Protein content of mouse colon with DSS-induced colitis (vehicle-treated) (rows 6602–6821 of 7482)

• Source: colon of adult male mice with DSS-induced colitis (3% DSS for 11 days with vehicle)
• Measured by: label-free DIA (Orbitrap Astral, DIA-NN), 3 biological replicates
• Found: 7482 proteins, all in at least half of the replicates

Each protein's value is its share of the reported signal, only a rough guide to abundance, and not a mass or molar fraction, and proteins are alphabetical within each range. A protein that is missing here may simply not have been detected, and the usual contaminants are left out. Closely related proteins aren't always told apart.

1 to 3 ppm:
• 2410002F23Rik
• Aasdhppt
• Acnat1
• Adprm
• Ahdc1
• Ankib1
• Ankrd40
• Ankrd52
• Ano9
• Aspa
• Bcl2
• Bend3
• Bok
• C1qtnf5
• C2cd5
• Cactin
• Cadm4
• Card19
• Casz1
• Cbll1
• Ccnt1
• Cd276
• Cebpzos
• Celsr3
• Cgas
• Chst14
• Clrn3
• Cmip
• Cox10
• Cry1
• Crybg2
• Cryzl2
• Ctc1
• Ctnnbip1
• Cxxc1
• Daxx
• Dennd11
• Dgcr8
• Dis3l
• Dnajc16
• Dnase1l3
• Dnmt3a
• Dok1
• Dpp6
• Dqx1
• Dxo
• Edem2
• Eef1akmt2
• Efcab14
• Eif2ak3
• Elf2
• Ell
• Elp6
• Ep300
• Eral1
• Evpl
• Fam210a
• Fam83g
• Fig4
• Fzd7
• Gab1
• Gemin6
• Ghdc
• Glrx2
• Gnb4
• Gorasp1
• Gpatch8
• Gpcpd1
• Gtf2h2
• Gtpbp2
• Hhatl
• Hira
• Hykk
• Ica1
• Ifi207
• Igfals
• Ighv1-54
• Ighv7-1
• Igkv3-1
• Igkv6-14
• Igsf8
• Igsf9
• Ikbke
• Ino80e
• Irag2
• Irf8
• Itprip
• Kdm5c
• Kif15
• Klf3
• Kmt2d
• Kptn
• Krit1
• Lpcat4
• Lpin2
• Lrch4
• Lrrc14
• LRWD1
• Manbal
• Mcur1
• Mdc1
• Mea1
• Med16
• Med21
• Med25
• Med31
• Mef2d
• Men1
• Micall1
• Mnt
• Mocs2
• Mon1a
• Mpz
• Mrm3
• Ms4a1
• Ncoa2
• Ndst1
• Nectin1
• Nme6
• Nme7
• Nmnat1
• Noc3l
• Nod1
• Npr2
• Nsa2
• Ocrl
• Ogfod1
• Oxnad1
• P3h4
• Pbx1
• Pex1
• Phc2
• Phf24
• Phkg2
• Pik3c2b
• Plcl1
• Plekho1
• Plk1
• Polr1e
• Polr3e
• Popdc1
• Popdc2
• Prg3
• Prrc2b
• Prune2
• Ptcd1
• Ptdss1
• Ptpn3
• Ptprh
• Ptprs
• Pxmp4
• Q8C5K5 (Uncharacterized protein CXorf38 homolog)
• Rapgef1
• Rcbtb1
• Retreg1
• Riox1
• Ripk2
• Rnf13
• Rnf149
• Rsrc2
• Saysd1
• Scarf2
• Sdhaf4
• Sema4c
• Sema7a
• Septin3
• Serpinb8
• Serpine2
• Sft2d3
• Sh3bp4
• Shkbp1
• Sidt1
• Slc15a4
• Slc18a3
• Slc25a40
• Slc25a42
• Slc27a3
• Slc30a6
• Slc39a1
• Slx9
• Smn1
• Snrk
• Snx8
• Spats2
• Spta1
• St3gal3
• Stk17b
• Stx1b
• Sytl1
• Taf1
• Taf4
• Taf5l
• Tefm
• Tjap1
• Tmem106b
• Tmem62
• Tmem68
• Tmub2
• Tnip1
• Tpd52l1
• Trappc6a
• Tsc22d3
• Ttc33
• Txlng
• Urb2
• Utp6
• Vmac
• Wdcp
• Wdr20
• Wdr54
• Wnk2
• Xpc
• Zbtb7b
• Zdhhc20
• Zfand1
• Zfp91
• Zmym2
• Zmynd11
• Znf609
• Znf687